Phe-Val

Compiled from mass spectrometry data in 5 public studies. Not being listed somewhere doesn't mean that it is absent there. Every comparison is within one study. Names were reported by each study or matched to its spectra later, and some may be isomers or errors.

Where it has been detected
- liver (Homo sapiens)	1 study
- jejunum lumen (Homo sapiens)	1 study
- intestinal lumen (Homo sapiens)	1 study
- stool (Homo sapiens)	1 study
- A549 cells (Homo sapiens)	1 study
- A549 cells (Homo sapiens with Rickettsia parkeri)	1 study
- cecal contents (Mus musculus)	1 study
- cecal contents (Mus musculus with Eggerthella lenta)	1 study
- large intestine contents (Mus musculus)	1 study
- large intestine contents (Mus musculus with Eggerthella lenta)	1 study
- small intestine contents (Mus musculus)	1 study
- small intestine contents (Mus musculus with Eggerthella lenta)	1 study